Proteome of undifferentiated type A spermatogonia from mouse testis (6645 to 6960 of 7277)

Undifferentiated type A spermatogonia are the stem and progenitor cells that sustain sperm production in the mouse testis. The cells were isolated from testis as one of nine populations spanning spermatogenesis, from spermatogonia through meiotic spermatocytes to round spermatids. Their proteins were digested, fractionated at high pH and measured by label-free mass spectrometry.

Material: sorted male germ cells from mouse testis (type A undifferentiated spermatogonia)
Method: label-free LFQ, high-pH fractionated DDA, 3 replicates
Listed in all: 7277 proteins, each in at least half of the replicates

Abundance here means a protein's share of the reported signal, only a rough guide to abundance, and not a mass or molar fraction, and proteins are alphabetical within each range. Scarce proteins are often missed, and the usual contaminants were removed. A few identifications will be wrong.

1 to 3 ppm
gene_name	name
Abhd17c	Alpha/beta hydrolase domain-containing protein 17C
Afap1l1	Actin filament-associated protein 1-like 1
Ahi1	Jouberin
Aifm3	Apoptosis-inducing factor 3
Aim2	Interferon-inducible protein AIM2
Akap7	A-kinase anchor protein 7 isoform gamma
Alg3	Dol-P-Man:Man(5)GlcNAc(2)-PP-Dol alpha-1,3-mannosyltransferase
Alkbh8	tRNA (carboxymethyluridine(34)-5-O)-methyltransferase ALKBH8
Als2cl	ALS2 C-terminal-like protein
Ankrd27	Ankyrin repeat domain-containing protein 27
Ankrd40	Ankyrin repeat domain-containing protein 40
Ap5m1	AP-5 complex subunit mu-1
Apba3	Amyloid-beta A4 precursor protein-binding family A member 3
Apbb1ip	Amyloid beta A4 precursor protein-binding family B member 1-interacting protein
Arhgap30	Rho GTPase-activating protein 30
Arhgap45	Rho GTPase-activating protein 45
Arx	Homeobox protein ARX
Atg13	Autophagy-related protein 13
Atp9b	Probable phospholipid-transporting ATPase IIB
Atpsckmt	ATP synthase subunit C lysine N-methyltransferase
B4gat1	Beta-1,4-glucuronyltransferase 1
Banp	Protein BANP
Blzf1	Golgin-45
Btd	Biotinidase
C2cd3	C2 domain-containing protein 3
Cant1	Soluble calcium-activated nucleotidase 1
Capn15	Calpain-15
Casz1	Zinc finger protein castor homolog 1
Cbfa2t2	Protein CBFA2T2
Ccdc14	Coiled-coil domain-containing protein 14
Ccdc43	Coiled-coil domain-containing protein 43
Ccdc85c	Coiled-coil domain-containing protein 85C
Cdc42ep1	Cdc42 effector protein 1
Cdr2	Cerebellar degeneration-related protein 2
Cep63	Centrosomal protein of 63 kDa
Cep95	Centrosomal protein of 95 kDa
Cfap74	Cilia- and flagella-associated protein 74
Chpf	Chondroitin sulfate synthase 2
Cinp	Cyclin-dependent kinase 2-interacting protein
Clk4/Clk1	Dual specificity protein kinase CLK4
Clmn	Calmin
Coa5	Cytochrome c oxidase assembly factor 5
Cpeb2	Cytoplasmic polyadenylation element-binding protein 2
Cpne5	Copine-5
Csad	Cysteine sulfinic acid decarboxylase
Cuedc2	CUE domain-containing protein 2
Cyb5r2	NADH-cytochrome b5 reductase 2
Cyp26b1	Cytochrome P450 26B1
Cyp46a1	Cholesterol 24-hydroxylase
Dap	Death-associated protein 1
Dcdc2	Doublecortin domain-containing protein 2
Dcxr	L-xylulose reductase
Dipk1a	Divergent protein kinase domain 1A
Dnajb3	DnaJ homolog subfamily B member 3
Dnal1	Dynein axonemal light chain 1
Dock4	Dedicator of cytokinesis protein 4
Dpf1	Zinc finger protein neuro-d4
Dppa5a/Dppa5b	Developmental pluripotency-associated protein 5A
Edem2	ER degradation-enhancing alpha-mannosidase-like protein 2
Eef2kmt	Protein-lysine N-methyltransferase EEF2KMT
Eepd1	Endonuclease/exonuclease/phosphatase family domain-containing protein 1
Egflam	Pikachurin
Endov	Endonuclease V
Epb41l4b	Band 4.1-like protein 4B
Ercc5	DNA excision repair protein ERCC-5
Erf	ETS domain-containing transcription factor ERF
Esco1	N-acetyltransferase ESCO1
Etv3	ETS translocation variant 3
Ext2	Exostosin-2
Extl2	Exostosin-like 2
Faap100	Fanconi anemia core complex-associated protein 100
Fam133b	Protein FAM133B
Fam234a	Protein FAM234A
Fam3a	Protein FAM3A
Fbxl15	F-box/LRR-repeat protein 15
Fbxl6	F-box/LRR-repeat protein 6
Fbxo11	F-box only protein 11
Fbxo33	F-box only protein 33
Fem1b	Protein fem-1 homolog B
Fig4	Polyphosphoinositide phosphatase
Frs2	Fibroblast growth factor receptor substrate 2
Fv1	Friend virus susceptibility protein 1
Gan	Gigaxonin
Garem2	GRB2-associated and regulator of MAPK protein 2
Gng13	Guanine nucleotide-binding protein G(I)/G(S)/G(O) subunit gamma-13
Gpbp1l1	Vasculin-like protein 1
Grk6	G protein-coupled receptor kinase 6
Gzf1	GDNF-inducible zinc finger protein 1
Haghl	Hydroxyacylglutathione hydrolase-like protein
Heg1	Protein HEG homolog 1
Hic2	Hypermethylated in cancer 2 protein
Hinfp	Histone H4 transcription factor
Hk3	Hexokinase-3
Hmg20b	SWI/SNF-related matrix-associated actin-dependent regulator of chromatin subfamily E member 1-related
Homer2	Homer protein homolog 2
Hormad2	HORMA domain-containing protein 2
Hpca	Neuron-specific calcium-binding protein hippocalcin
Hps5	BLOC-2 complex member HPS5
Icam1	Intercellular adhesion molecule 1
Ice1	Little elongation complex subunit 1
Ifrd1	Interferon-related developmental regulator 1
Ift43	Intraflagellar transport protein 43 homolog
Igf2	Insulin-like growth factor 2
Il6st	Interleukin-6 receptor subunit beta
Ireb2	Iron-responsive element-binding protein 2
Irf5	Interferon regulatory factor 5
Isoc2a	Isochorismatase domain-containing protein 2A
Itm2b	Integral membrane protein 2B
Itpkc	Inositol-trisphosphate 3-kinase C
Jph1	Junctophilin-1
Kat5	Histone acetyltransferase KAT5
Kctd21	BTB/POZ domain-containing protein KCTD21
Kdm4a	Lysine-specific demethylase 4A
Kdm5c	Lysine-specific demethylase 5C
Kif21a	Kinesin-like protein KIF21A
Kit	Mast/stem cell growth factor receptor Kit
Kiz	Centrosomal protein kizuna
Klhl7	Kelch-like protein 7
Klhl8	Kelch-like protein 8
Krt7	Keratin, type II cytoskeletal 7
Ksr1	Kinase suppressor of Ras 1
Lcp2	Lymphocyte cytosolic protein 2
Lmcd1	LIM and cysteine-rich domains protein 1
Lpxn	Leupaxin
Lrrc61	Leucine-rich repeat-containing protein 61
Lyn	Tyrosine-protein kinase Lyn
Lyz2/Lyz1	Lysozyme C-2
Lzts2	Leucine zipper putative tumor suppressor 2
Mak	Serine/threonine-protein kinase MAK
Map3k1	Mitogen-activated protein kinase kinase kinase 1
Mblac2	Acyl-coenzyme A thioesterase MBLAC2
Mbnl3	Muscleblind-like protein 3
Mcoln1	Mucolipin-1
Med13	Mediator of RNA polymerase II transcription subunit 13
Mier3	Mesoderm induction early response protein 3
Mkrn1	E3 ubiquitin-protein ligase makorin-1
Mks1	Tectonic-like complex member MKS1
Mlx	Max-like protein X
Mmab	Corrinoid adenosyltransferase MMAB
Mnt	Max-binding protein MNT
Mocs1	Molybdenum cofactor biosynthesis protein 1
Mon1a	Vacuolar fusion protein MON1 homolog A
Mospd3	Motile sperm domain-containing protein 3
Mpzl1	Myelin protein zero-like protein 1
Mrm1	rRNA methyltransferase 1, mitochondrial
Mrpl35	Large ribosomal subunit protein bL35m
Mthfsd	Methenyltetrahydrofolate synthase domain-containing protein
Mtmr1	Phosphatidylinositol-3-phosphate phosphatase MTMR1
Mug1	Murinoglobulin-1
Mul1	Mitochondrial ubiquitin ligase activator of NFKB 1
Myo1d	Unconventional myosin-Id
Myo5b	Unconventional myosin-Vb
Myorg	Myogenesis-regulating glycosidase
Nabp2	SOSS complex subunit B1
Ncs1	Neuronal calcium sensor 1
Ndufaf3	NADH dehydrogenase [ubiquinone] 1 alpha subcomplex assembly factor 3
Nfe2l1	Endoplasmic reticulum membrane sensor NFE2L1
Ngrn	Neugrin
Nid1	Nidogen-1
Noct	Nocturnin
Nol3	Nucleolar protein 3
Nt5m	5'(3')-deoxyribonucleotidase, mitochondrial
Nxt2	NTF2-related export protein 2
Osbpl10	Oxysterol-binding protein-related protein 10
Otud3	OTU domain-containing protein 3
Otulinl	Inactive ubiquitin thioesterase OTULINL
Pbx3	Pre-B-cell leukemia transcription factor 3
Pde5a	cGMP-specific 3',5'-cyclic phosphodiesterase
Peg10	Retrotransposon-derived protein PEG10
Peli1	E3 ubiquitin-protein ligase pellino homolog 1
Phf20l1	PHD finger protein 20-like protein 1
Phkb	Phosphorylase b kinase regulatory subunit beta
Pi4k2b	Phosphatidylinositol 4-kinase type 2-beta
Pip5k1a	Phosphatidylinositol 4-phosphate 5-kinase type-1 alpha
Pkmyt1	Membrane-associated tyrosine- and threonine-specific cdc2-inhibitory kinase
Pknox1	Homeobox protein PKNOX1
Plin2	Perilipin-2
Plxnd1	Plexin-D1
Pnkd	Probable thioesterase PNKD
Pnldc1	Poly(A)-specific ribonuclease PNLDC1
Polr3gl	DNA-directed RNA polymerase III subunit RPC7-like
Pomgnt1	Protein O-linked-mannose beta-1,2-N-acetylglucosaminyltransferase 1
Ppm1d	Protein phosphatase 1D
Ppm1j	Protein phosphatase 1J
Prkcb	Protein kinase C beta type
Prr5	Proline-rich protein 5
Pstk	L-seryl-tRNA(Sec) kinase
Ptgfrn	Prostaglandin F2 receptor negative regulator
Pvalb	Parvalbumin alpha
Pyroxd1	Pyridine nucleotide-disulfide oxidoreductase domain-containing protein 1
Q3UE31	Uncharacterized protein KIAA0930 homolog
Qpctl	Glutaminyl-peptide cyclotransferase-like protein
Rab2b	Ras-related protein Rab-2B
Rad21l1	Double-strand-break repair protein rad21-like protein 1
Rad51b	DNA repair protein RAD51 homolog 2
Rad51d	DNA repair protein RAD51 homolog 4
Rap2a	Ras-related protein Rap-2a
Rasal1	RasGAP-activating-like protein 1
Rassf1	Ras association domain-containing protein 1
Rassf7	Ras association domain-containing protein 7
Rce1	CAAX prenyl protease 2
Rchy1	RING finger and CHY zinc finger domain-containing protein 1
Recql4	ATP-dependent DNA helicase Q4
Rem1	GTP-binding protein REM 1
Repin1	DNA-binding protein REPIN1
Rev1	DNA repair protein REV1
Ric8b	Chaperone Ric-8B
Rnf123	E3 ubiquitin-protein ligase RNF123
Rnf6	E3 ubiquitin-protein ligase RNF6
Rusf1	RUS family member 1
Rwdd2b	RWD domain-containing protein 2B
Sardh	Sarcosine dehydrogenase, mitochondrial
Scarb1	Scavenger receptor class B member 1
Scyl3	Protein-associating with the carboxyl-terminal domain of ezrin
Sec11c	Signal peptidase complex catalytic subunit SEC11C
Septin1	Septin-1
Serac1	Protein SERAC1
Serinc3	Serine incorporator 3
Serpini1	Neuroserpin
Sesn3	Sestrin-3
Setd5	Histone-lysine N-methyltransferase SETD5
Sgo1	Shugoshin 1
Sh2b3	SH2B adapter protein 3
Sharpin	Sharpin
Shpk	Sedoheptulokinase
Siva1	Apoptosis regulatory protein Siva
Slc25a28	Mitoferrin-2
Slc27a2	Long-chain fatty acid transport protein 2
Slc4a2	Anion exchange protein 2
Slc9a8	Sodium/hydrogen exchanger 8
Slf2	SMC5-SMC6 complex localization factor protein 2
Smtn	Smoothelin
Snapc2	snRNA-activating protein complex subunit 2
Sowahc	Ankyrin repeat domain-containing protein SOWAHC
Spidr	DNA repair-scaffolding protein
Spo11	Meiotic recombination protein SPO11
Sppl2b	Signal peptide peptidase-like 2B
Spty2d1	Protein SPT2 homolog
Ss18l2	SS18-like protein 2
Ssbp2	Single-stranded DNA-binding protein 2
Ssh1	Protein phosphatase Slingshot homolog 1
St3gal1	CMP-N-acetylneuraminate-beta-galactosamide-alpha-2,3-sialyltransferase 1
St3gal5	Lactosylceramide alpha-2,3-sialyltransferase
Stab1	Stabilin-1
Stard4	StAR-related lipid transfer protein 4
Stk36	Serine/threonine-protein kinase 36
Taf11	Transcription initiation factor TFIID subunit 11
Taf13	Transcription initiation factor TFIID subunit 13
Talpid3	Protein TALPID3
Tapt1	Transmembrane anterior posterior transformation protein 1
Tatdn3	Putative deoxyribonuclease TATDN3
Tcn2	Transcobalamin-2
Tcp11l2	T-complex protein 11-like protein 2
Tctn2	Tectonic-2
Tgfb1i1	Transforming growth factor beta-1-induced transcript 1 protein
Tgfbr1	TGF-beta receptor type-1
Tgoln1/Tgoln2	Trans-Golgi network integral membrane protein 1
Thoc7	THO complex subunit 7 homolog
Tmem106a	Transmembrane protein 106A
Tmem106b	Transmembrane protein 106B
Tmem109	Voltage-gated monoatomic cation channel TMEM109
Tmem185a/Tmem185b	Transmembrane protein 185A
Tmem237	Transmembrane protein 237
Tmem248	Transmembrane protein 248
Tnfaip2	Tumor necrosis factor alpha-induced protein 2
Tnip2	TNFAIP3-interacting protein 2
Tnks/Tnks2	Poly [ADP-ribose] polymerase tankyrase-1
Tns2	Tensin-2
Tpcn1	Two pore calcium channel protein 1
Tppp	Tubulin polymerization-promoting protein
Trappc10	Trafficking protein particle complex subunit 10
Trim13	E3 ubiquitin-protein ligase TRIM13
Tspan14	Tetraspanin-14
Tut7	Terminal uridylyltransferase 7
Tvp23b	Golgi apparatus membrane protein TVP23 homolog B
Txndc11	Thioredoxin domain-containing protein 11
Txnip	Thioredoxin-interacting protein
Txnl4b	Thioredoxin-like protein 4B
Ubn1	Ubinuclein-1
Ubxn2b	UBX domain-containing protein 2B
Usp33	Ubiquitin carboxyl-terminal hydrolase 33
Vamp2	Vesicle-associated membrane protein 2
Vezt	Vezatin
Vhl	von Hippel-Lindau disease tumor suppressor
Wbp2nl	Postacrosomal sheath WW domain-binding protein
Wdr24	GATOR2 complex protein WDR24
Whr1	Winged helix repair factor 1
Wipf1	WAS/WASL-interacting protein family member 1
Wwc1	Protein KIBRA
Zbtb17	Zinc finger and BTB domain-containing protein 17
Zbtb44	Zinc finger and BTB domain-containing protein 44
Zbtb48	Zinc finger and BTB domain-containing protein 48
Zdhhc12	Palmitoyltransferase ZDHHC12
Zdhhc20	Palmitoyltransferase ZDHHC20
Zdhhc5	Palmitoyltransferase ZDHHC5
Zgrf1	5'-3' DNA helicase ZGRF1
Zmat5	Zinc finger matrin-type protein 5
Znf185	Zinc finger protein 185
Znf280d	Zinc finger protein 280D
Znf410	Zinc finger protein 410
Znf629	Zinc finger protein 629
Znf768	Zinc finger protein 768
Zranb3	DNA annealing helicase and endonuclease ZRANB3
Zup1	Zinc finger-containing ubiquitin peptidase 1

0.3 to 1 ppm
gene	description
Aif1l	Allograft inflammatory factor 1-like
Ankrd39	Ankyrin repeat domain-containing protein 39
Fcho1	F-BAR domain only protein 1
Mcur1	Mitochondrial calcium uniporter regulator 1
Ndel1	Nuclear distribution protein nudE-like 1
Pyhin1	Pyrin and HIN domain-containing protein 1
Samd4a	Protein Smaug homolog 1
Saraf	Store-operated calcium entry-associated regulatory factor
Tchp	Trichoplein keratin filament-binding protein
Tsr3	18S rRNA aminocarboxypropyltransferase
Ube2w	Ubiquitin-conjugating enzyme E2 W
Wars2	Tryptophan--tRNA ligase, mitochondrial